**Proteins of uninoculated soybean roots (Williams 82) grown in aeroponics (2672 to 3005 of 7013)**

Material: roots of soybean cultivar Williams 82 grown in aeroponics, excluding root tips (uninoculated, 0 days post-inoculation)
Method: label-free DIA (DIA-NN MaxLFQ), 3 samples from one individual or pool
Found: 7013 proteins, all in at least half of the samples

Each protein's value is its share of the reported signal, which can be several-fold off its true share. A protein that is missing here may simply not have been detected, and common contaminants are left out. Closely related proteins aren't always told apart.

Rank,Id,Description,Amount (ppm)
2672,A0A0R0HYJ0,acylaminoacyl-peptidase,57
2673,A0A0R0J464,Malonate--CoA ligase,57
2674,A0A0R0KVU3,Protein YIP,57
2675,LOC100797748,Eukaryotic translation initiation factor 3 subunit E,57
2676,A0A0R0ETB2,Conserved oligomeric Golgi complex subunit 4,57
2677,GLYMA_06G225800,Nucleoid-associated protein,57
2678,GLYMA_02G311300,EF-hand domain-containing protein,57
2679,GLYMA_19G100000,GRAM domain-containing protein,57
2680,LOC100787103,cytidine deaminase,57
2681,LOC100789495,UBC core domain-containing protein,57
2682,LOC100305749,Thioredoxin domain-containing protein,57
2683,LOC100779813,Alpha/beta hydrolase fold-3 domain-containing protein,57
2684,GER15,Germin-like protein,57
2685,RPS6,40S ribosomal protein S6,57
2686,TIL',Temperature-induced lipocalin,56
2687,LOC100817128,Uncharacterized protein,56
2688,LOC547871,Peroxidase,56
2689,LOC100813374,peptidylprolyl isomerase,56
2690,LOC100797161,Extradiol ring-cleavage dioxygenase class III enzyme subunit B domain-containing protein,56
2691,LOC100776866,Inositol hexakisphosphate and diphosphoinositol-pentakisphosphate kinase,56
2692,LOC100781189,Uncharacterized protein,56
2693,LOC100813135,K Homology domain-containing protein,56
2694,LOC100784850,Trafficking protein particle complex II-specific subunit 120 homolog,56
2695,GLYMA_17G160400,"NADH dehydrogenase [ubiquinone] iron-sulfur protein 4, mitochondrial",56
2696,GLYMA_13G221100,Ubiquitin-like domain-containing protein,56
2697,LOC100499692,Embryo-specific protein ATS3B,56
2698,LOC100803705,CNNM transmembrane domain-containing protein,56
2699,GLYMA_15G168700,Glutaredoxin domain-containing protein,56
2700,LOC100805610,Uncharacterized protein,56
2701,LOC100776335,Serine aminopeptidase S33 domain-containing protein,56
2702,LOC100815393,Matrin-type domain-containing protein,56
2703,LOC100801376,Ubiquinone biosynthesis protein,56
2704,GLYMA_13G322500,Xyloglucan endotransglucosylase/hydrolase,56
2705,LOC100813840,MBD domain-containing protein,56
2706,GLYMA_09G173500,Prohibitin,56
2707,GLYMA_19G027200,U-box domain-containing protein,56
2708,GLYMA_05G063900,Enoyl-CoA hydratase,56
2709,GLYMA_U039300,Lipoxygenase domain-containing protein,56
2710,ALDH7B2,aldehyde dehydrogenase (NAD(+)),56
2711,LOC100817492,E1 ubiquitin-activating enzyme,56
2712,LOC100777692,"GDP-mannose 4,6-dehydratase",56
2713,LOC100813940,Protein transport protein SEC23,56
2714,LOC100808482,Sucrose synthase,56
2715,GLYMA_02G049500,Peptidyl-prolyl cis-trans isomerase,56
2716,GLYMA_07G140800,UspA domain-containing protein,56
2717,A0A0R0KNQ1,Uncharacterized protein,56
2718,GLYMA_04G176400,Glucose/Sorbosone dehydrogenase domain-containing protein,56
2719,LOC100806815,Dolichyl-diphosphooligosaccharide--protein glycosyltransferase subunit 2,56
2720,LOC100779751,Eukaryotic translation initiation factor 3 subunit C,56
2721,GLYMA_02G038700,Large ribosomal subunit protein uL15/eL18 domain-containing protein,55
2722,LOC100500154,Germin-like protein,55
2723,LOC100305976,Phosphoglycolate phosphatase,55
2724,LOC100787451,phosphopyruvate hydratase,55
2725,GLYMA_10G292700,Protein CLP1 homolog,55
2726,LOC100776439,J domain-containing protein,55
2727,GLYMA_09G189200,Aldehyde dehydrogenase domain-containing protein,55
2728,GLYMA_18G024800,S1 motif domain-containing protein,55
2729,LOC100527135,MPN domain-containing protein,55
2730,LOC100797320,"alpha,alpha-trehalose-phosphate synthase (UDP-forming)",55
2731,LOC100818509,UDP-glucose 4-epimerase,55
2732,A0A0R0GMQ7,Proteasome subunit beta,55
2733,GLYMA_12G032400,Uncharacterized protein,55
2734,LOC100806593,Probable 6-phosphogluconolactonase,55
2735,GLYMA_06G321600,FAD-binding PCMH-type domain-containing protein,55
2736,LOC100798944,GrpE protein homolog,55
2737,XTH1,Xyloglucan endotransglucosylase/hydrolase 1,55
2738,LOC100789318,t-SNARE coiled-coil homology domain-containing protein,55
2739,LOC100795933,Phosphoglycerate kinase,55
2740,LOC100803348,Mitochondrial glycoprotein,55
2741,LOC100809447,RRM domain-containing protein,55
2742,LOC100802164,AP-1 complex subunit gamma,55
2743,LOC100795532,FGGY carbohydrate kinase domain-containing protein,55
2744,LOC100814188,Protein kinase domain-containing protein,55
2745,LOC100789148,Membrane protein of ER body-like protein,55
2746,LOC100784239,"3-hydroxyisobutyrate dehydrogenase-like 1, mitochondrial",55
2747,LOC100806610,GPI-anchored protein,55
2748,LOC100776396,Uncharacterized protein,55
2749,LOC100778495,Xylulose kinase,55
2750,LOC100305551,Phytocyanin domain-containing protein,55
2751,A0A0R0FF17,Uncharacterized protein,55
2752,A0A0R0H4D9,Uncharacterized protein,55
2753,LOC100790110,Isopropylmalate dehydrogenase-like domain-containing protein,55
2754,I1JJT2,GOLD domain-containing protein,55
2755,LOC100777108,RRM domain-containing protein,55
2756,A0A0R0GJ85,Exocyst complex component Sec3 coiled-coil domain-containing protein,55
2757,LOC100815239,ENTH domain-containing protein,55
2758,I1NCV4,N-acyl-aliphatic-L-amino acid amidohydrolase,55
2759,sas3,Asparagine synthetase [glutamine-hydrolyzing],55
2760,I1LVH8,Peroxidase,55
2761,GLYMA_16G207800,Extradiol ring-cleavage dioxygenase class III enzyme subunit B domain-containing protein,55
2762,LOC100817383,N-acyl-aliphatic-L-amino acid amidohydrolase,55
2763,LOC100778616,L-gulonolactone oxidase,55
2764,LOC100797079,COP9 signalosome complex subunit 6,55
2765,LOC100500489,NADH dehydrogenase [ubiquinone] 1 alpha subcomplex subunit 12,54
2766,I1LI55,DNA-directed RNA polymerase subunit,54
2767,LOC100819800,WPP domain-containing protein,54
2768,I1MNF1,Major facilitator superfamily (MFS) profile domain-containing protein,54
2769,LOC100806574,Pectate lyase superfamily protein domain-containing protein,54
2770,LOC100802060,ACT domain-containing protein ACR,54
2771,GLYMA_14G035700,Peptidyl-prolyl cis-trans isomerase,54
2772,LOC100808591,Transcription elongation factor spt6,54
2773,GLYMA_09G154000,Damage-control phosphatase ARMT1-like metal-binding domain-containing protein,54
2774,LOC100810510,ABC transporter B family member 25,54
2775,LOC100786884,ACB domain-containing protein,54
2776,LOC100804935,Glycosyltransferase,54
2777,LOC100820121,Calcium-transporting ATPase,54
2778,LOC100782211,MalT-like TPR region domain-containing protein,54
2779,GLYMA_12G027300,Enoyl-ACP reductase,54
2780,LOC100813824,Armadillo repeat-containing domain-containing protein,54
2781,LOC100778323,J domain-containing protein,54
2782,LOC100785492,CN hydrolase domain-containing protein,54
2783,GLYMA_19G130200,BZIP transcription factor,54
2784,LOC100527651,Uncharacterized protein,54
2785,LOC100787659,PPM-type phosphatase domain-containing protein,54
2786,LOC100796129,Conserved oligomeric Golgi complex subunit 7,54
2787,LOC100778935,Uncharacterized protein,54
2788,LOC100813919,EndoU domain-containing protein,54
2789,LOC100810706,Activator of Hsp90 ATPase AHSA1-like N-terminal domain-containing protein,54
2790,GLYMA_09G177500,H15 domain-containing protein,54
2791,LOC100797070,protein-serine/threonine phosphatase,54
2792,GLYMA_15G152600,Uncharacterized protein,54
2793,GLYMA_10G037300,SMC hinge domain-containing protein,54
2794,LOC100527836,Prefoldin subunit 3,54
2795,A0A0R0GKW3,K Homology domain-containing protein,54
2796,A0A0R0EVD3,USP domain-containing protein,54
2797,DHPS1,"4-hydroxy-tetrahydrodipicolinate synthase, chloroplastic",54
2798,I1L6A0,W2 domain-containing protein,54
2799,GSTU60,glutathione transferase,54
2800,I1K547,Enoyl reductase (ER) domain-containing protein,54
2801,GLYMA_20G239600,GTP-binding protein SAR1A,53
2802,LOC100784894,eIF-2B GDP-GTP exchange factor subunit epsilon,53
2803,LOC100775419,Alpha-mannosidase,53
2804,A0A0R0GZG6,CTLH domain-containing protein,53
2805,LOC100306509,THAP4-like heme-binding beta-barrel domain-containing protein,53
2806,LOC100782242,Clp R domain-containing protein,53
2807,GLYMA_10G006700,Soybean phosphate transporter protein 4,53
2808,A0A0R0HJS2,STI1 domain-containing protein,53
2809,LOC100811200,t-SNARE coiled-coil homology domain-containing protein,53
2810,A0A368UJF8,Protein kinase domain-containing protein,53
2811,A0A0R0GE46,"ATP synthase 24 kDa subunit, mitochondrial",53
2812,C6TK09,Autophagy-related protein 3,53
2813,LOC100787165,Cysteine proteinase,53
2814,GLYMA_17G061300,glucose-6-phosphate 1-epimerase,53
2815,LOC100800526,Anthranilate phosphoribosyltransferase,53
2816,GLYMA_20G057600,FAD-binding FR-type domain-containing protein,53
2817,GLYMA_19G017300,Leucine-rich repeat-containing N-terminal plant-type domain-containing protein,53
2818,LOC100817415,"3'(2'),5'-bisphosphate nucleotidase",53
2819,GLYMA_14G017800,Serine/threonine-protein phosphatase,53
2820,LOC100802996,Protein kinase domain-containing protein,53
2821,LOC100794996,High-affinity nitrate transporter,53
2822,LOC100809877,Mitochondrial proton/calcium exchanger protein,53
2823,GLYMA_07G273700,Uncharacterized protein,53
2824,LOC100801609,Ornithine aminotransferase,53
2825,LOC100785850,Peptide-N4-(N-acetyl-beta-glucosaminyl)asparagine amidase A,53
2826,ALDH11A3,Aldehyde dehydrogenase domain-containing protein,53
2827,HEMB,"Delta-aminolevulinic acid dehydratase, chloroplastic",53
2828,LOC100778293,Cytochrome P450 83B1,53
2829,LOC100793566,NADH:ubiquinone reductase (non-electrogenic),53
2830,A0A0R0KK47,Coatomer subunit alpha,53
2831,LOC100795411,UBX domain-containing protein,53
2832,GLYMA_16G044900,Glyceraldehyde-3-phosphate dehydrogenase,53
2833,LOC100500688,Obg-like ATPase 1,53
2834,LOC100775688,Translation initiation factor IF2/IF5 domain-containing protein,53
2835,I1K9I0,ATP-dependent 6-phosphofructokinase,53
2836,GLYMA_07G075500,Thioesterase domain-containing protein,53
2837,LOC100527039,Pre-mRNA-processing factor 19,53
2838,LOC102667868,Fe2OG dioxygenase domain-containing protein,53
2839,I1MQX3,Acetyl-CoA C-acetyltransferase,52
2840,I1KJU3,Methyltransferase domain-containing protein,52
2841,LOC100802353,dihydropyrimidinase,52
2842,GLYMA_04G020300,Plastocyanin,52
2843,LOC100500632,Acireductone dioxygenase,52
2844,C6T7X8,PHD finger protein ALFIN-LIKE,52
2845,I1KYG4,RRM domain-containing protein,52
2846,LOC100810057,beta-fructofuranosidase,52
2847,LOC100806463,Aromatic amino acid beta-eliminating lyase/threonine aldolase domain-containing protein,52
2848,C6TJB7,Uncharacterized protein,52
2849,I1JQ51,mRNA-decapping enzyme-like protein,52
2850,A0A0R0JYR0,THIF-type NAD/FAD binding fold domain-containing protein,52
2851,LOC100807652,Glycosyltransferase,52
2852,LOC100798150,Alpha-mannosidase,52
2853,GLYMA_13G347800,Lipoxygenase,52
2854,LOC100780552,Glycosyltransferase,52
2855,A0A0R0JM36,SUI1 domain-containing protein,52
2856,LOC100811993,Cytochrome P450 82C4,52
2857,GLYMA_07G219300,Phytanoyl-CoA dioxygenase,52
2858,GLYMA_19G016400,Uncharacterized protein,52
2859,GLYMA_10G048900,Transcription factor CBF/NF-Y/archaeal histone domain-containing protein,52
2860,LOC100801339,Mitogen-activated protein kinase,52
2861,LOC100794743,sphinganine-1-phosphate aldolase,52
2862,GLYMA_05G233200,Uncharacterized protein,52
2863,GLYMA_07G202900,Ras-related protein RABA1f,52
2864,LOC100795673,Glycine cleavage system P protein,52
2865,LOC100796346,W2 domain-containing protein,52
2866,LOC100794470,Nucleolar protein 56,52
2867,LOC100499755,Peroxisomal membrane protein 11C,52
2868,LOC100802673,Nuclear matrix constituent protein 1-like protein,52
2869,LOC100792380,Mce/MlaD domain-containing protein,52
2870,I1JRY6,Jasmonic acid-amido synthetase JAR1,52
2871,LOC100818955,Protein kinase domain-containing protein,52
2872,LOC100812519,U4/U6 small nuclear ribonucleoprotein Prp3,52
2873,LOC100779340,RRM domain-containing protein,52
2874,I1J9C8,Protein kinase domain-containing protein,52
2875,GLYMA_07G057300,Histone H2A/H2B/H3 domain-containing protein,52
2876,LOC100803958,EGF-like domain-containing protein,52
2877,I1KEV3,Ras-related protein RABA1f,52
2878,I1KQS3,BAT2 N-terminal domain-containing protein,52
2879,I1MXB9,Uncharacterized protein,52
2880,GLYMA_12G172800,Protein disulfide-isomerase,52
2881,LOC100790126,Protein kinase domain-containing protein,52
2882,I1K0H3,Maspardin,51
2883,LOC100787860,L-arabinokinase,51
2884,LOC100780431,Serine hydrolase FSH domain-containing protein,51
2885,GLYMA_02G213600,MHD domain-containing protein,51
2886,LOC100790358,Glycosyltransferase,51
2887,LOC100795901,Phytocyanin domain-containing protein,51
2888,LOC100818229,RCC1-like domain-containing protein,51
2889,GLYMA_19G145200,Leucine-rich repeat-containing N-terminal plant-type domain-containing protein,51
2890,4CL,4-coumarate:CoA ligase,51
2891,CYP93A2,Cytochrome P450 93A2,51
2892,LOC102663960,galactinol--sucrose galactosyltransferase,51
2893,LOC100819324,Plasma membrane ATPase,51
2894,GLYMA_16G043500,Apyrase,51
2895,LOC100816406,Glycine-rich protein,51
2896,GLYMA_11G237800,C2 domain-containing protein,51
2897,I1JXZ5,Uncharacterized protein,51
2898,A0A0R0K694,NAD(P)H-hydrate epimerase,51
2899,LOC100790700,Beta-hexosaminidase,51
2900,LOC100789480,Dolichyl-diphosphooligosaccharide--protein glycosyltransferase subunit 3B,51
2901,A0A0R0FK88,Protein YIP,51
2902,A0A0R0IM79,CAAX prenyl protease,51
2903,GLYMA_08G362500,Extensin domain-containing protein,51
2904,LOC100794569,WEB family protein,51
2905,A0A0R0G189,Cullin family profile domain-containing protein,51
2906,A0A0R0J1S6,DEK-C domain-containing protein,51
2907,LOC100499900,UBC core domain-containing protein,51
2908,LOC100812354,Cystathionine beta-lyase,51
2909,I1K4C0,WD40 repeat-containing protein SMU1,51
2910,LOC100805596,Uncharacterized protein,51
2911,LOC100794852,Calcium-dependent protein kinase,51
2912,LOC100788971,Uncharacterized protein,51
2913,CYP98A2,Cytochrome P450 98A2,51
2914,GLYMA_13G229200,TOG domain-containing protein,51
2915,GSTZ3,glutathione transferase,51
2916,I1N0I5,Uncharacterized protein,51
2917,I1KFE9,Uncharacterized protein,51
2918,C6TP11,Phosphatidic acid phosphatase type 2/haloperoxidase domain-containing protein,51
2919,LOC100808899,Pterin-binding domain-containing protein,51
2920,LOC100820242,DEP domain-containing protein,51
2921,C6TGL4,Secretory carrier-associated membrane protein,51
2922,A0A0R0IZ72,phosphoenolpyruvate carboxykinase (ATP),51
2923,LOC100801690,PRA1 family protein,50
2924,LOC100780119,RGS1-HXK1-interacting protein 1,50
2925,A0A0R0FZ63,Malonyl-CoA decarboxylase C-terminal domain-containing protein,50
2926,LOC100306447,Uncharacterized protein,50
2927,A0A0R0KL80,"1,4-alpha-glucan branching enzyme",50
2928,A0A0R0F492,UDP-arabinopyranose mutase 5,50
2929,I1KAZ0,HTH OST-type domain-containing protein,50
2930,LOC100800034,Uncharacterized protein,50
2931,I1MRY0,t-SNARE coiled-coil homology domain-containing protein,50
2932,I1JHN9,nicotinate-nucleotide diphosphorylase (carboxylating),50
2933,LOC100805006,Disease resistance protein RPM1,50
2934,UGT91H9,Glycosyltransferase,50
2935,LOC100781537,RanBD1 domain-containing protein,50
2936,LOC100799793,Malate dehydrogenase,50
2937,LOC100793237,Protein kinase domain-containing protein,50
2938,I1MLH0,Nodulin-like domain-containing protein,50
2939,LOC100306564,ATOZI1,50
2940,ACCB-1,"Biotin carboxyl carrier protein of acetyl-CoA carboxylase, chloroplastic",50
2941,LOC100794975,Uncharacterized protein,50
2942,A0A0R0H3M6,Uncharacterized protein,50
2943,LOC100500012,Thioredoxin,50
2944,GLYMA_19G007800,PDZ domain-containing protein,50
2945,LOC100811473,"1,3-beta-glucan synthase",50
2946,C6T003,Ubiquitin-like domain-containing protein,50
2947,LOC100815245,protein-serine/threonine phosphatase,50
2948,A0A0R0H5H4,non-specific serine/threonine protein kinase,50
2949,LOC100788965,Thioesterase domain-containing protein,50
2950,C6SWW8,Small nuclear ribonucleoprotein Sm D3,50
2951,LOC547714,2-oxoadipate dioxygenase/decarboxylase,50
2952,LOC100808776,Inosine triphosphate pyrophosphatase,50
2953,GLYMA_16G008600,Flavonoid 3'-monooxygenase,50
2954,LOC100815364,Deoxyhypusine hydroxylase,50
2955,GLYMA_14G201900,Dolichyl-diphosphooligosaccharide--protein glycosyltransferase subunit DAD1,50
2956,LOC100799312,Phospholipid-transporting ATPase,50
2957,GLYMA_20G024800,Pyruvate kinase,50
2958,LOC100818708,Glycosyltransferase,50
2959,LOC100812565,UDP-glucose 4-epimerase,50
2960,LOC100785537,Nitronate monooxygenase domain-containing protein,50
2961,LOC100778962,Uncharacterized protein,50
2962,LOC100305543,PITH domain-containing protein,50
2963,LOC100805760,PB1 domain-containing protein,50
2964,BMY1,Beta-amylase,50
2965,LOC100816132,Ubiquitin-like modifier-activating enzyme 5,50
2966,LOC100805249,phenylalanine--tRNA ligase,50
2967,LOC100799924,Nardilysin-like,50
2968,GLYMA_16G043300,Apyrase,50
2969,LOC100789764,Phospho-2-dehydro-3-deoxyheptonate aldolase,50
2970,I1J9G3,BSD domain-containing protein,50
2971,LOC100786829,Indole-3-acetic acid-amido synthetase GH3.6,50
2972,LOC100788637,Phytocyanin domain-containing protein,49
2973,LOC100799226,Acyl-coenzyme A oxidase,49
2974,LOC100305488,60S ribosomal protein L44,49
2975,A0A0R0K4Z5,argininosuccinate synthase,49
2976,LOC100818536,"alpha,alpha-trehalose-phosphate synthase (UDP-forming)",49
2977,LOC100779000,ABC transporter B family member 20,49
2978,LOC100797426,SHSP domain-containing protein,49
2979,LOC100805080,Protein HEAT INTOLERANT 4-like,49
2980,GLYMA_05G173400,Glycoside hydrolase family 5 domain-containing protein,49
2981,LOC100818022,MACPF domain-containing protein,49
2982,GLYMA_12G033100,Histone-binding protein RBBP4 N-terminal domain-containing protein,49
2983,LOC100500599,Kunitz trypsin inhibitor,49
2984,LOC100799161,PPPDE domain-containing protein,49
2985,GLYMA_03G031900,FACT complex subunit SSRP1,49
2986,A0A0R0HHA4,Thioredoxin domain-containing protein,49
2987,I1K5K2,Microtubule-associated protein 70-2,49
2988,LOC100796815,Carboxypeptidase,49
2989,I1LBY1,Protein kinase domain-containing protein,49
2990,GLYMA_10G222400,Peroxidase,49
2991,LOC100809331,Arogenate dehydratase,49
2992,LOC100784783,Serine aminopeptidase S33 domain-containing protein,49
2993,GLYMA_06G240100,Probable bifunctional methylthioribulose-1-phosphate dehydratase/enolase-phosphatase E1,49
2994,LOC100804855,Uncharacterized protein,49
2995,GLYMA_11G039900,PH domain-containing protein,49
2996,LOC100793348,Uncharacterized protein,49
2997,LOC100812897,Activator of Hsp90 ATPase AHSA1-like N-terminal domain-containing protein,49
2998,GLYMA_04G003300,Uncharacterized protein,49
2999,LOC100776196,Glycosyltransferase,49
3000,LOC100777536,Protein-lysine N-methyltransferase GLYMA_02G090500,49
3001,LOC100776258,Protein EXORDIUM-like 2,49
3002,GSTU1,Glutathione S-transferase,49
3003,GSTZ1,Zeta class glutathione S-transferase,49
3004,LOC100499885,Ubiquitin-like domain-containing protein,49
3005,GLYMA_18G244100,Calreticulin,49